# Equus caballus ETFB Electron transfer flavoprotein subunit beta [A0A9L0R4M4]

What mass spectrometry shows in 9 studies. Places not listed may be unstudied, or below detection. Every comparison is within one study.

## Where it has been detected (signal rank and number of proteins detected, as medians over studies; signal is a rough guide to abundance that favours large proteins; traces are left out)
* left ventricle	rank 88 of 3600 (2 studies, 65 to 110)
* left atrium	rank 82 of 3100 (3 studies, 60 to 140)
* right atrium	rank 120 of 3900 (2 studies, 81 to 160)
* right ventricle	rank 150 of 4600 (1 study)
* yolk sac fluid	rank 150 of 660 (1 study)
* endometrium	rank 840 of 2000 (1 study)
* dental pulp	rank 590 of 880 (1 study)
* myofibroblasts	rank 1100 of 3200 (1 study)
* superficial digital flexor tendon	rank 1400 of 4600 (1 study)
* common digital extensor tendon	rank 1300 of 3800 (1 study)
* deep digital flexor tendon	rank 1500 of 3900 (1 study)
* articular cartilage	rank 1900 of 3000 (1 study)